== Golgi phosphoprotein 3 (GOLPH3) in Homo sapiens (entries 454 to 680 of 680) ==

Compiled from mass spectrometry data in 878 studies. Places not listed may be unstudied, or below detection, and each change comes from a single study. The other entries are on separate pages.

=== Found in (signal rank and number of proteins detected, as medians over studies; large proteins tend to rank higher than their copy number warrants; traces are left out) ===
astrocytes — no. 3000 of 5600 (1 study)
HFFF2 cells (Homo sapiens with Human betaherpesvirus 5) — no. 3300 of 6800 (1 study)
jejunal enterocytes — no. 3200 of 6200 (1 study)
EA.hy926 cells — no. 3600 of 7900 (2 studies, 3500 to 3700)
N/TERT keratinocytes — no. 2800 of 4700 (1 study)
bronchoalveolar lavage fluid — no. 2800 of 4600 (1 study)
gingival fibroblasts (Homo sapiens with Human alphaherpesvirus 1) — no. 2900 of 5200 (1 study)
induced regulatory T cells — no. 2400 of 3500 (1 study)
U251 cells — no. 3300 of 6600 (2 studies, 1700 to 4900)
low-grade serous ovarian cancer cells — no. 2400 of 3400 (1 study)
bronchial epithelial cells (Homo sapiens with Severe acute respiratory syndrome coronavirus 2) — no. 3000 of 5400 (1 study)
urothelial cells (Homo sapiens with BK polyomavirus) — no. 3500 of 7500 (1 study)
KURAMOCHI cells — no. 2900 of 5100 (1 study)
imBMEP-A cells — no. 2400 of 3500 (1 study)
induced neurons — no. 3600 of 7600 (3 studies, 2000 to 4400)
451Lu cells — no. 2600 of 4000 (1 study)
H4 cells — no. 3000 of 5100 (1 study)
GSC456 glioblastoma stem cells — no. 3500 of 7000 (1 study)
JeKo-1 cells — no. 3100 of 5500 (1 study)
urothelial cells — no. 3600 of 7500 (1 study)
blood neutrophils — no. 2700 of 4100 (4 studies, 1900 to 3000)
iPSC-derived cardiomyocyte differentiation culture — no. 2800 of 4400 (1 study)
CaOV3 cells — no. 3000 of 5000 (1 study)
SCaBER cells — no. 3100 of 5400 (1 study)
RCC4 cells — no. 3300 of 6300 (1 study)
brain organoids (Homo sapiens with Oropouche virus) — no. 3000 of 5200 (1 study)
HLE-B3 cells — no. 2900 of 4600 (1 study)
brain endothelial cells — no. 3900 of 8500 (1 study)
liver endothelial cells — no. 3900 of 8400 (1 study)
143B cells — no. 2800 of 4500 (1 study)
lung endothelial cells — no. 3900 of 8500 (1 study)
WaGa cells (Homo sapiens with Merkel cell polyomavirus) — no. 2700 of 4200 (1 study)
SK-MEL-2 cells — no. 3400 of 6600 (1 study)
A549-ACE2 cells — no. 3100 of 5400 (2 studies, 3000 to 3300)
kidney endothelial cells — no. 3900 of 8500 (1 study)
ovarian clear cell carcinoma cells — no. 3300 of 6100 (1 study)
choroid plexus organoids — no. 3400 of 6300 (1 study)
HUVEC — no. 3700 of 7500 (4 studies, 2700 to 3900)
bronchial epithelial cells (Homo sapiens with Severe acute respiratory syndrome-related coronavirus) — no. 3100 of 5400 (1 study)
colon goblet cells — no. 3500 of 6800 (1 study)
EBC-1 cells — no. 3000 of 5000 (2 studies, 1600 to 4500)
neutrophils — no. 3000 of 5000 (1 study)
blood outgrowth endothelial cells — no. 3900 of 8300 (1 study)
RKO cells — no. 3500 of 6500 (6 studies, 1900 to 4000)
left ventricle — no. 3400 of 6200 (3 studies, 2900 to 4100)
2-cell embryo — no. 3400 of 6100 (1 study)
U1 cells (Homo sapiens with Human immunodeficiency virus 1) — no. 3500 of 6400 (1 study)
OVCAR-8 cells — no. 3500 of 6300 (2 studies, 3200 to 3700)
breast — no. 3500 of 6600 (2 studies, 2900 to 4100)
SK-N-BE(2) cells (Homo sapiens with Human alphaherpesvirus 3) — no. 3200 of 5600 (1 study)
A549-ACE2 cells (Homo sapiens with Severe acute respiratory syndrome coronavirus 2) — no. 3200 of 5400 (2 studies, 3000 to 3400)
MD55A3 cells — no. 3800 of 7700 (1 study)
HFF-1 cells — no. 2800 of 4000 (3 studies, 1700 to 3400)
skin-derived mast cells — no. 2800 of 4100 (1 study)
dermal lymphatic endothelial cells — no. 3000 of 4600 (1 study)
TEX cells — no. 3600 of 6800 (1 study)
293T cells (Homo sapiens with Severe acute respiratory syndrome coronavirus 2) — no. 3800 of 7600 (1 study)
ERα-CALUX cells — no. 3000 of 4700 (1 study)
myotubes — no. 3100 of 4800 (1 study)
LPS141 cells — no. 3600 of 6600 (1 study)
pleura — no. 3300 of 5500 (1 study)
thoracic aorta — no. 3600 of 6800 (1 study)
OVSAHO cells — no. 3100 of 5000 (1 study)
JHOC-5 cells — no. 3200 of 5100 (1 study)
BT40 cells — no. 3000 of 4600 (1 study)
glioma stem cells — no. 4100 of 8500 (2 studies, 3600 to 4600)
AGS cells — no. 3600 of 6400 (2 studies, 3200 to 3900)
NIH:OVCAR-3 cells — no. 3100 of 4900 (1 study)
jejunal mucosa — no. 3600 of 6400 (1 study)
DKFZ-BT40 cells — no. 3400 of 5600 (1 study)
SK-N-BE(2) cells — no. 3600 of 6600 (2 studies, 3500 to 3800)
melanoma — no. 3900 of 7400 (2 studies, 3500 to 4200)
SK-MEL-239 cells — no. 3100 of 4700 (1 study)
transplanted colon organoids — no. 3100 of 4700 (1 study)
293T cells — no. 4000 of 7600 (1 study)
medulloblastoma — no. 3900 of 7200 (1 study)
jejunal enteroids — no. 3800 of 6700 (1 study)
white matter — no. 3800 of 6900 (1 study)
iPSC-derived astrocytes — no. 3800 of 6800 (4 studies, 2200 to 4600)
tumor — no. 3600 of 6200 (1 study)
PNT1A cells — no. 3400 of 5300 (1 study)
vertebra bone marrow — no. 3500 of 5400 (1 study)
LS1034 cells — no. 4200 of 7900 (1 study)
stem cell-derived islets — no. 3200 of 4700 (1 study)
urinary bladder — no. 3200 of 4600 (1 study)
SKOV3-IP1 cells — no. 3700 of 6300 (1 study)
cardiac organoids — no. 3800 of 6600 (1 study)
colon organoids — no. 4100 of 7500 (1 study)
kidney tubulointerstitium — no. 3900 of 6800 (1 study)
LGG275 astrocytoma cells — no. 3500 of 5300 (1 study)
pancreatic stroma — no. 3500 of 5300 (1 study)
skin — no. 3500 of 5300 (2 studies, 3400 to 3600)
vertebra — no. 3600 of 5700 (1 study)
MRC-5 cells (Homo sapiens with Simian adenovirus Y25 with Severe acute respiratory syndrome coronavirus 2) — no. 3700 of 5900 (1 study)
sperm — no. 3400 of 5000 (3 studies, 1400 to 5100)
cardiac endothelial cells — no. 4400 of 8400 (1 study)
cultured breast cell line — no. 4100 of 6900 (1 study)
umbilical vein endothelial cells — no. 3800 of 5900 (3 studies, 3000 to 4400)
TIG-3 cells — no. 4100 of 6700 (1 study)
synovial membrane — no. 4200 of 7000 (1 study)
germinal vesicle oocytes — no. 3900 of 6000 (1 study)
Ewing sarcoma cells — no. 4400 of 7300 (1 study)
prefrontal cortex — no. 4700 of 8500 (1 study)
HCCLM3 cells — no. 4000 of 5800 (1 study)
HFFF-TERT fibroblasts (Homo sapiens with Human betaherpesvirus 5) — no. 4400 of 7000 (2 studies, 4200 to 4700)
myocardium — no. 4100 of 6000 (1 study)
metastatic pancreatic ductal adenocarcinoma tumor — no. 4500 of 7000 (1 study)

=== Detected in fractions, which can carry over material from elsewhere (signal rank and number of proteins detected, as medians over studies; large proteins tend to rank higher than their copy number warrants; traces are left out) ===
P493-6 cells, membranes — no. 430 of 2700 (1 study)
fibroblasts, organelles (Homo sapiens with Murine respirovirus) — no. 1200 of 6700 (1 study)
fibroblasts, organelles — no. 1200 of 6700 (1 study)
N/TERT keratinocytes, cell surface — no. 830 of 2800 (1 study)
plasma cells, cell surface — no. 940 of 3500 (1 study)
naive pluripotent stem cells, chromatin — no. 1200 of 5600 (1 study)
PC-3 cells, membranes — no. 1300 of 4600 (1 study)
engineered vascular tissue, soluble extract — no. 1900 of 8100 (1 study)
IMR-90 cells, insoluble fraction — no. 2000 of 7300 (1 study)

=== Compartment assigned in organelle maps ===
golgi apparatus — Flp-In 293 cells, HEK293 cells, THP-1 cells, CFBE41o- cells
Golgi apparatus — THP-1 cells, iNeurons, CFBE41o- cells

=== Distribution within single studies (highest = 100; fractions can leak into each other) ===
HCC70 cells 100, SK-BR-3 cells 99, HCC1937 cells 71, MCF7 cells 64, down to LCC2 cells 44
HCC1419 cells 100, BT-20 cells 70, HCC1143 cells 61, MDA-MB-157 cells 58, down to SUM149PT cells 39
HT-29 cells 100, induced pluripotent stem cells 60, RKO cells 37
PLB-985 cells 100, PL-21 cells 96, MM6 cells 83, ML-2 cells 82, down to U-937 cells 44
SK-MEL-1 cells 100, G-361 cells 99, RPMI-7951 cells 82, SK-MEL-3 cells 73, down to A375 cells 46
COR-L24 cells 100, TT cells 45, SU.86.86 cells 42, KYSE-270 cells 33
Hep3B cells 100, SNU-387 cells 99, PLC/PRF/5 cells 82, HepG2 cells 81, down to HLF cells 45
NCI-H1975 cells 100, MCF7 cells 89, A431 cells 66, SK-MEL-147 cells 61, down to SK-MEL-2 cells 31
AsPC-1 cells 100, PANC-1 cells 70, Panc 10.05 cells 66, HPAC cells 60, down to SW1990 cells 49
Hep3B cells 100, SNU-387 cells 98, PH5CM-LTb1 cells 91, PH5CH-LTm cells 88, down to HLF cells 45
fractions of neural stem cells: cytosol 100, whole 88, nucleus 45
NOMO-1 cells 100, MOLM-16 cells 68, K562 cells 46
fractions of MDA-MB-231 cells: small extracellular vesicles 100, large extracellular vesicles 71, blebbisomes 60, motile vesicles 50

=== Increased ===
NS1 G184R vs NS1 G184 virus (dsRNA-binding mutant, F103/M106 background) — human A549 cells — 1.6x (n=6)
dexamethasone (1 µM, 48 h) vs untreated — human A549 lung adenocarcinoma cells — 1.6x (n=4)
triple-negative breast tumor vs matched adjacent non-tumor tissue — surgically resected breast tissue from patients with triple-negative breast cancer — 2.8x (n=9)
SARS-CoV infection vs mock, both vehicle-treated — primary normal human bronchial epithelial cells (NHBE) grown in culture — 1.7x (n=6)
SARS-CoV-2 infection vs mock, both vehicle-treated — primary normal human bronchial epithelial cells (NHBE) grown in culture — 1.8x (n=6)
BT-549 triple-negative breast cancer cells vs non-tumorigenic MCF-10A cells — human BT-549 breast cancer cells vs human MCF-10A breast epithelial cells — 3.2x (n=9)
conversion into adipocyte-like cells vs non-converted fibroblasts — normal human dermal fibroblasts cultured in vitro — 5.9x (n=6)
rosiglitazone vs solvent control — adipocytes differentiated in culture from stromal vascular fraction cells of human subcutaneous adipose tissue — 1.6x (n=7)
neoplastic parenchyma vs histologically healthy acinar parenchyma — microdissected parenchymal regions of pancreas from pancreatic ductal adenocarcinoma patients — 1.9x (n=9)
HSV-1 infection 72 h vs 0 h — human gingival fibroblasts cultured in vitro — 1.5x (n=3)
USP18 knockout vs wild type, both treated with IFN — human HAP1 cells — 1.9x (n=3)
IFNα2a vs untreated, in USP18 knockout — human HAP1 cells — 2.1x (n=3)
heat shock vs control — crude chromatin fraction of human HEK293 cells — 1.6x (n=3)
chronic heat stress 39 °C for 4 days vs 37 °C, Hsp90α knockout — human HEK293T cells — 1.9x (n=3)
day 12 of HC3X differentiation vs day 0 undifferentiated — human induced pluripotent stem cells undergoing hepatogenic differentiation — 1.6x (n=4)
5 uM alpha-amanitin (24 h) vs DMSO control — secretome (conditioned medium) of human Huh-7 cells — 1.5x (n=2)
induced hepatocytes vs iPSCs, both control — induced hepatocytes differentiated from human iPSCs in culture vs human induced pluripotent stem cells — 1.7x (n=5)
ATG12 knockout vs wild type — day-12 induced neurons derived from human H9 embryonic stem cells — 1.6x (n=4)
ATG12 knockout vs wild type — human H9 embryonic stem cell-derived induced neurons at day 20 of differentiation — 1.7x (n=4)
day 11 of differentiation vs day 0 iPSCs — human Ff-I01 iPSCs differentiated into hepatocyte-like cells in 2D culture — 1.4x (n=3)
day 13 of differentiation vs day 0 iPSCs — human Ff-I01 iPSCs differentiated into hepatocyte-like cells in 2D culture — 2.3x (n=3)
day 17 of differentiation vs day 0 iPSCs — human Ff-I01 iPSCs differentiated into hepatocyte-like cells in 2D culture — 3.3x (n=2)
day 21 of differentiation vs day 0 iPSCs — human Ff-I01 iPSCs differentiated into hepatocyte-like cells in 2D culture — 2.6x (n=3)
hepatocellular carcinoma tumor vs adjacent non-tumor tissue — liver tissue from patients with hepatocellular carcinoma — 2.2x (n=124)
10 nM R1881 vs ethanol vehicle — human LNCaP cells grown in charcoal-stripped serum medium — 1.8x (n=3)
TGF-β1 (10 days) vs untreated — human MCF10A cells — 1.5x (n=2)
tamoxifen-resistant (TAMR) vs parental, both serum-starved and unstimulated — human MCF7 breast cancer cells — 1.5x (n=3)
tamoxifen-resistant (TAMR) cells with 4-hydroxytamoxifen vs parental cells in normal medium — human MCF7 breast cancer cells — 1.8x (n=3)
long-term estrogen deprivation vs parental regular medium — human MCF7 breast cancer cells — 1.6x (n=3)
cisplatin-resistant vs cisplatin-sensitive — human MDA-MB-231 triple-negative breast cancer cells — 1.7x (n=3)
MDA-MB-231 triple-negative breast cancer cells vs non-tumorigenic MCF-10A cells — human MDA-MB-231 breast cancer cells vs human MCF-10A breast epithelial cells — 2.6x (n=9)
hydroxychloroquine vs water control — human MIA PaCa-2 pancreatic cancer cells — quantified only in HCQ (n=3)
CDS2 knockout vs control sgRNA — human NCI-H2030 lung cancer cells — 1.6x (n=4)
JWJ-01-306 (5 days) vs DMSO — human pancreatic ductal adenocarcinoma cells — 2.1x (n=3)
sotorasib plus JWJ-01-306 vs sotorasib alone (5 days) — human pancreatic ductal adenocarcinoma cells — 1.6x (n=3)
day 59 duct-like organoids vs day 13 pancreatic progenitors — pancreatic cells differentiated in vitro from human embryonic stem cell line HUES8 — 1.5x (n=3)
2 days after wounding vs 1 day after wounding — full-thickness skin biopsies from leg wounds of healthy older adults — 1.3x (n=14)
stage T2-T3 grade 3 vs stage Ta grade 1 tumours — urothelial bladder cancer tissue from patients — 9.8x (n=6)
TA shRNA knockdown vs no knockdown, both with doxycycline for 9 days — human WaGa Merkel cell carcinoma cells — 1.6x (n=3)

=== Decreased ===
22Rv1 prostate cancer cells vs benign RWPE-1 cells, both in MEM — human 22Rv1 prostate cancer cells vs human RWPE-1 benign prostate epithelial cells — 1.7x (n=3)
MRPS31 knockout vs wild type — human HEK293 cells — 2.1x (n=4)
hypoxia (1% O2, 1 week) vs normoxia (21% O2) — human HEK293 wild-type cells — 1.6x (n=3)
HNF4A DNA-binding domain deletion vs wild type, at day 9 — hepatic progenitor cells (day 9 of differentiation) derived from human embryonic stem cells — 2.2x (n=4)
Ngn2-induced neurons (18 days) vs hiPSCs — human hiPSC-derived Ngn2-induced neurons vs human hiPSCs — 3.3x (n=2)
day 6 vs day 0 of neuronal differentiation — H9 human embryonic stem cells differentiating into induced neurons by NGN2 induction — 1.4x (n=2)
day 7 of neuronal induction vs undifferentiated iPSCs — human iPSC-derived cells carrying doxycycline-inducible NGN2, cultured feeder-free — 1.6x (n=3)
day 14 of neuronal induction vs undifferentiated iPSCs — human iPSC-derived cells carrying doxycycline-inducible NGN2, cultured feeder-free — 1.8x (n=3)
passage 0 vs day 17 of differentiation — human induced pluripotent stem cells differentiated into keratinocytes in culture — 1.8x (n=5)
day 7 of neuronal differentiation vs undifferentiated iPSCs — human KOLF2.1J iPSCs differentiated into neurons in culture — 2.5x (n=5)
day 10 of neuronal differentiation vs undifferentiated iPSCs — human KOLF2.1J iPSCs differentiated into neurons in culture — 2x (n=5)
day 14 of neuronal differentiation vs undifferentiated iPSCs — human KOLF2.1J iPSCs differentiated into neurons in culture — 2.5x (n=5)
day 21 of neuronal differentiation vs undifferentiated iPSCs — human KOLF2.1J iPSCs differentiated into neurons in culture — 2.9x (n=5)
day 28 of neuronal differentiation vs undifferentiated iPSCs — human KOLF2.1J iPSCs differentiated into neurons in culture — 3x (n=5)
day 5 vs day 0 of doxycycline-induced NGN3 differentiation — human NGN3-inducible iPSC-derived neurons (NGN3m line) differentiated in culture — 1.6x (n=3)
differentiation day 1 (24 h) vs proliferating myoblasts (day -1) — immortalized human KM155C25 skeletal muscle satellite cells — 1.8x (n=3)
differentiation day 2 (48 h) vs proliferating myoblasts (day -1) — immortalized human KM155C25 skeletal muscle satellite cells — 1.6x (n=3)
differentiation day 3 (72 h) vs proliferating myoblasts (day -1) — immortalized human KM155C25 skeletal muscle satellite cells — 1.4x (n=3)
compound T (48 h) vs DMSO — human LNCaP cells — 1.6x (n=3)
CD44 siRNA knockdown vs control — human MDA-MB-231 breast cancer cells — 1.9x (n=3)
TR-57 (150 nM, 48 h) vs DMSO vehicle — human MDA-MB-231 triple-negative breast cancer cells — 1.6x (n=11)
interferon gamma (M1 polarisation) vs M-CSF-only control — surface proteins of human monocyte-derived macrophages differentiated in culture from CD14+ blood monocytes — 2.5x (n=2)
interleukin-4 (M2a polarisation) vs M-CSF-only control — surface proteins of human monocyte-derived macrophages differentiated in culture from CD14+ blood monocytes — 4x (n=2)
EZH2 inhibitor vs DMSO — human OCI-Ly18 diffuse large B cell lymphoma cells — 8.4x (n=4)
day 18 vs day 0 of neuronal induction, 2D culture — human ReNcell neural stem cells differentiated into neurons — 1.5x (n=2)
day 3 vs day 0 of neuronal induction, 3D culture — human ReNcell neural stem cells differentiated into neurons — 1.4x (n=2)
day 8 vs day 0 of neuronal induction, 3D culture — human ReNcell neural stem cells differentiated into neurons — 1.4x (n=2)
day 18 vs day 0 of neuronal induction, 3D culture — human ReNcell neural stem cells differentiated into neurons — 1.5x (n=2)
MZ1-resistant vs parental — human SUM159 breast cancer cells — 2x (n=4)
temozolomide for 6 days vs untreated — human U251 glioblastoma cells under continuous temozolomide treatment — 1.6x (n=5)
aging vs control — human WI-38 fibroblast cells — 1.5x

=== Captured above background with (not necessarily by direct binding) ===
x-alk-TA probe with UV vs without UV — neutravidin pull-downs of clicked probe-labeled proteins from human epithelial cancer cells — quantified only in x-alk-TA UV (n=4)
AMP-Rlig1 pull-down vs bead control, unstressed cells — pull-downs with recombinant AMP-Rlig1 from lysates of human HEK293 Rlig1-knockout cells vs pull-downs with beads alone from lysates of human HEK293 Rlig1-knockout cells — quantified only in AMP-Rlig1 (n=3)
K57A-Rlig1 pull-down vs bead control, unstressed cells — pull-downs with recombinant K57A-Rlig1 from lysates of human HEK293 Rlig1-knockout cells vs pull-downs with beads alone from lysates of human HEK293 Rlig1-knockout cells — quantified only in K57A-Rlig1 (n=3)
K57A-Rlig1 pull-down vs bead control, menadione-treated cells — pull-downs with recombinant K57A-Rlig1 from lysates of human HEK293 Rlig1-knockout cells vs pull-downs with beads alone from lysates of human HEK293 Rlig1-knockout cells — quantified only in K57A-Rlig1 (n=3)
HDAC1-BirA* pull-down vs BirA*-NLS — streptavidin pull-downs from human HEK293T cells transiently expressing BirA* fusion proteins — quantified only in HDAC1 bait (n=3)
HA-FLAG-CCNF pull-down vs HA-FLAG-TBC1D7 pull-down — anti-HA pull-downs from human SH-SY5Y cells stably expressing HA-FLAG-tagged proteins — quantified only in CCNF bait (n=3)
Rab27a-APEX2 pull-down vs NES-APEX2 pull-down — streptavidin pull-downs of biotinylated proteins from human umbilical vein endothelial cells (HUVEC) — 2.7x (n=3)
Rab3b-APEX2 pull-down vs NES-APEX2 pull-down — streptavidin pull-downs of biotinylated proteins from human umbilical vein endothelial cells (HUVEC) — 3.3x (n=3)

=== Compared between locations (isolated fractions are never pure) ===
cultured fibroblasts vs cultured keratinocytes — Homo sapiens — 4.3x higher (n=5)
supermeres vs extracellular vesicle pellet, 2D culture — conditioned medium of human DiFi colorectal cancer cells — 3.7x lower (n=3)
supermeres vs extracellular vesicle pellet, 3D culture — conditioned medium of human DiFi colorectal cancer cells — quantified only in EV pellet 3D (n=3)
nuclear fraction vs cytoplasmic fraction — Homo sapiens HEK293F cells — 2.5x lower (n=4)
HT-29 cells vs iPSCs — Homo sapiens — 1.6x higher (n=3)
hiPS cells vs HEK293 cells, both carrying inducible KRAB-dCas9 — Homo sapiens — 2.5x higher (n=3)
MCF-7 vs HEK293 cells — Homo sapiens — 1.5x higher (n=3)
MoVes vs small EVs — extracellular vesicles from human MDA-MB-231 breast cancer cells — 1.8x lower (n=3)
nucleus vs whole cell input — human neural stem cells — 2x lower (n=4)
nucleus vs cytosol — human neural stem cells — 2.2x lower (n=4)
stroma vs tumor epithelium — Homo sapiens — 1.9x lower (n=15)
RKO cells vs iPSCs — Homo sapiens — 1.6x lower (n=3)
SCC-25 cells vs HSC-6 cells — Homo sapiens — 1.9x higher (n=3)

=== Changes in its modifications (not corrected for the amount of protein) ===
S35 phosphorylation (Q9H4A6): monkeypox virus infection (24 h) vs mock — human foreskin fibroblast HFF-1 cells — quantified only in MPXV 24 h (n=5)
S35 phosphorylation (Q9H4A6): vvDD-IL2 vaccinia virus infection vs mock — human PANC-1 pancreatic carcinoma cells — 1.4x lower (n=4)
S35 phosphorylation (Q9H4A6): okadaic acid vs untreated — human retinal pigment epithelial cells — 1.5x lower (n=3)
S35 phosphorylation (Q9H4A6): lipid-tethered Siglec-9 glycopolypeptide vs vehicle, both with LPS for 5 min — CMAS knockout THP-1 macrophages stimulated with LPS — 1.6x lower (n=3)
S36 phosphorylation (Q9H4A6): okadaic acid vs untreated — human retinal pigment epithelial cells — 1.4x lower (n=3)